BLOC-1-related complex subunit 8 (Borcs8) in Mus musculus [Q9D6Y4]

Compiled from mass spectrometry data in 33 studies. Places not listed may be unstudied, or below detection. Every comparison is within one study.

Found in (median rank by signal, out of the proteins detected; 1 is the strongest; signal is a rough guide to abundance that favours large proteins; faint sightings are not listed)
* microglia: no. 2400 of 6300 (3 studies, 2000 to 5600)
* glomerulus: no. 2700 of 7400 (2 studies, 2100 to 3300)
* pancreas: no. 2900 of 7900 (1 study)
* astrocytes: no. 2700 of 6200 (1 study)
* hypothalamus: no. 3100 of 7100 (3 studies, 2900 to 4700)
* splenic red pulp macrophages: no. 3100 of 6400 (1 study)
* cerebral cortex: no. 3500 of 7000 (3 studies, 3200 to 4700)
* liver: no. 3300 of 6100 (4 studies, 3000 to 4700)
* bone marrow inflammatory monocytes: no. 3700 of 6700 (1 study)
* pancreatic islets: no. 3900 of 7200 (2 studies, 3200 to 4500)
* cortex: no. 3900 of 6700 (1 study)
* diaphragm: no. 3800 of 6100 (1 study)
* hippocampus: no. 4200 of 7300 (3 studies, 4100 to 5200)
* testis: no. 5000 of 8400 (1 study)
* glomeruli: no. 5400 of 9700 (1 study)
* mast cells: no. 4500 of 6600 (1 study)
* spleen: no. 5300 of 8400 (2 studies)
* hepatoma cells: no. 5800 of 8600 (1 study)

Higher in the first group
* IgE and IL-4 vs untreated — cultured primary mouse mast cells — 1.7x (n=4)
* IL-4 and IL-33 vs untreated — cultured primary mouse mast cells — 1.8x (n=4)
* IgE, IL-4 and IL-33 vs untreated — cultured primary mouse mast cells — 1.6x (n=4)
* round spermatids vs late diplotene spermatocytes — sorted male germ cells from mouse testis — 1.7x (n=3)
* 4 weeks vs 1 week of age — spleen of C57BL/6J mice — 1.5x (n=10)
* cold (5 °C) vs thermoneutral (30 °C), 3 weeks — subcutaneous white adipose tissue of male C57BL/6J mice — 1.7x (n=5)

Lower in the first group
* Compound 27 Elovl1 inhibitor (7 days) vs vehicle — membrane fraction of bone marrow cells from INR leukemic mice co-cultured with bone marrow endothelial cells — quantified only in 7 d vehicle (n=3)
* 24 h 2D culture of primary hepatocytes vs whole liver — primary hepatocytes isolated from liver of adult male C57BL/6NTac mice and 2D-cultured vs liver of adult male C57BL/6NTac mice — 1.7x (n=8)
* zygotene vs leptotene spermatocytes — sorted male germ cells from mouse testis — quantified only in Leptotene (n=3)

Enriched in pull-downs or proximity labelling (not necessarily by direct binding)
* LysoTag (L+) lysosome IP vs control (L-) IP — lysosome immunoprecipitates from liver of adult mice — 82x (n=3)
* TMEM192-3xHA anti-HA LysoIP vs untagged background, cells without human APOE — anti-HA lysosome immunoprecipitates from mouse Neuro-2a neuroblastoma cells — 27x (n=3)
* TMEM192-3xHA anti-HA LysoIP vs untagged background, cells expressing human APOE4 — anti-HA lysosome immunoprecipitates from mouse Neuro-2a neuroblastoma cells — 32x (n=3)